Title: tauA, Taurine-binding periplasmic protein in Escherichia coli

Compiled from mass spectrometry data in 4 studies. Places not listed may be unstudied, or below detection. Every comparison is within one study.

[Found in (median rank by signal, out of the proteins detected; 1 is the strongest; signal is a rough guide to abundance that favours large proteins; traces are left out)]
biofilm: rank 1400 of 2500 (1 study)

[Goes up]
biofilms of Escherichia coli strain Ec775 | TMN vs water control | 2.3x (n=4)
uropathogenic Escherichia coli CFT073 cells grown in MOPS glucose minimal medium | aerobic vs anaerobic growth, wild type | 1.7x (n=3)
Escherichia coli K-12 MG1655 cells grown in MOPS glucose minimal medium | fur deletion vs wild type, aerobic growth | 1.8x (n=3)
Escherichia coli K-12 DH5α cells grown in M9LB medium | early stationary phase vs exponential phase | 7.9x (n=3)

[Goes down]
Escherichia coli K-12 DH5α cells grown in M9LB medium | exponential phase vs lag phase | 1.8x (n=3)
Escherichia coli BLR(DE3) cells grown in Luria Bertani broth | stationary phase (22 h) vs exponential phase (3 h) | 9.4x (n=5)